Probable E3 ubiquitin-protein ligase MID2 (Mid2), Mus musculus

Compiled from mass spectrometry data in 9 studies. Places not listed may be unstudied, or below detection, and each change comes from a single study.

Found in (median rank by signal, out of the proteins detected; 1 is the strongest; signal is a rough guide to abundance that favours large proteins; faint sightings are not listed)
- MIN6 cells	no. 1900 of 8300 (1 study)
- small intestine	no. 4700 of 6900 (1 study)
- visceral adipose tissue	no. 5300 of 8700 (1 study)
- subcutaneous adipose tissue	no. 5400 of 8700 (1 study)
- colon epithelial cells	no. 5300 of 7700 (1 study)
- striatum	no. 5900 of 8800 (1 study)
- primary neurons	no. 6100 of 9200 (1 study)
- brain	no. 6300 of 9700 (2 studies, 6300 to 6400)

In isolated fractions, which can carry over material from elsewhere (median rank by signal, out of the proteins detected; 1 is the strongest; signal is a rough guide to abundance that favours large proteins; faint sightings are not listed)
- lung, nuclear extract	no. 350 of 7400 (1 study)
- kidney, nuclear extract	no. 1000 of 7200 (1 study)
- liver, nuclear extract	no. 1400 of 6500 (1 study)

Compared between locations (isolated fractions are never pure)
- Mus musculus nuclear extract | kidney vs liver, ZT7 | 1.9-fold higher (n=3)
- Mus musculus nuclear extract | lung vs liver, ZT7 | 4.1-fold higher (n=3)
- Mus musculus nuclear extract | lung vs liver, ZT10 | 2.9-fold higher (n=3)